# SAOUHSC_01337 Transketolase, Staphylococcus aureus [Q2FYT8]

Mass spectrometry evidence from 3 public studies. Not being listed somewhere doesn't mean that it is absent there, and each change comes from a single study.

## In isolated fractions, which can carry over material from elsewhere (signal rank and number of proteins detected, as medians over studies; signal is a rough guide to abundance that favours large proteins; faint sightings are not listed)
• cultured cells, cell surface	no. 95 of 750 (1 study)

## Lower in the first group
• monensin-resistant mutant 3 vs susceptible parent strain, in Staphylococcus aureus USA300 JE2 strains grown in Mueller-Hinton broth: 1.4× (n=2)

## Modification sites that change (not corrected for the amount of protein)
• S346 phosphorylation (Q2FYT8): stp deletion vs wild type, both at pH 5.5, in Staphylococcus aureus NCTC 8325 cells: 1.7× lower (n=4)
• S346 phosphorylation (Q2FYT8): acidic pH 5.5 vs pH 7.4, wild type, in Staphylococcus aureus NCTC 8325 cells: 3.1× higher (n=4)